**Protein abundance in African swine fever virus-infected versus mock-infected pig macrophages**

Pig blood monocytes were differentiated into macrophages with GM-CSF and infected with the Armenia 2008 isolate of African swine fever virus or mock-infected, then harvested 24 hours later. Cells were cultured in heavy-isotope medium from the time of infection so that new and old protein could be told apart, but the comparison here uses total protein amounts. The virus is known to suppress host protein synthesis, and such suppression need not lower the levels of stable proteins within a day.

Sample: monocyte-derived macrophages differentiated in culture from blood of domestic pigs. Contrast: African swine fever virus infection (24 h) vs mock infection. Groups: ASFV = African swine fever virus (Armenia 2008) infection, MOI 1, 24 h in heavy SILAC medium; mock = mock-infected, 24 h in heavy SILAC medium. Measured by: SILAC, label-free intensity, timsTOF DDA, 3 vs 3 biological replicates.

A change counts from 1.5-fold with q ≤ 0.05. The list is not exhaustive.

Of 162 proteins tested, 5 were higher and 10 lower in “ASFV” than in “mock”.

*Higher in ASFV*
D117L_Arm: 330×, 3/3 agree; B646L_Arm: 260×, 3/3 agree; A137R_Arm: 240×, 3/3 agree; CSTB (Cystatin-B): 2.1×, 3/3 agree; ACADL (Long-chain specific acyl-CoA dehydrogenase, mitochondrial): 1.5×, 3/3 agree.

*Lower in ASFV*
FCER1G (High affinity immunoglobulin epsilon receptor subunit gamma): 7.1×, 3/3 agree; AZU1 (Azurocidin): 6.1×, 2/2 agree; CMLKR1 (Chemerin-like receptor 1): 4.8×, 2/2 agree; IKBKG (NF-kappa-B essential modulator): 2.8×, 2/2 agree; GUSB (Beta-glucuronidase): 2.2×, 3/3 agree; NRAS (GTPase NRas): 2×, 3/3 agree; PPP2R2A (Serine/threonine-protein phosphatase 2A 55 kDa regulatory subunit B alpha isoform): 2×, 3/3 agree; S100A11 (Protein S100-A11): 1.9×, 3/3 agree; RAP2A (Ras-related protein Rap-2a): 1.8×, 3/3 agree; CTSH (Pro-cathepsin H): 1.6×, 3/3 agree.

The largest increases are viral proteins, including the major capsid protein p72 (B646L). These are essentially absent from mock-infected cells, so their fold changes mainly reflect presence versus absence. Among host proteins, those lower after infection include the Fc receptor gamma chain FCER1G, azurocidin, CMLKR1 and the NF-κB regulator IKBKG, while cystatin-B and ACADL rise.